Clostridioides difficile deoB Phosphopentomutase

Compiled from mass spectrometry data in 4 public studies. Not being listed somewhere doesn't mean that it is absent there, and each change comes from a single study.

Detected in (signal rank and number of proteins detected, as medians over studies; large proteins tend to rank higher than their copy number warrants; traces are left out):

• spores [rank 400 of 1100 (1 study)]
• cultured cells (Clostridioides difficile with Agathobacter rectalis) [rank 610 of 1700 (1 study)]
• cultured cells [rank 870 of 1500 (2 studies, 690 to 1100)]

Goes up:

• Clostridioides difficile 630 grown anaerobically in mGAM medium; co-culture with Agathobacter rectalis vs mono-culture: 2.2-fold (n=4)
• spores of Clostridioides difficile 630 vs vegetative cells of Clostridioides difficile 630 grown in culture; spores vs vegetative cells: 6.3-fold (n=3)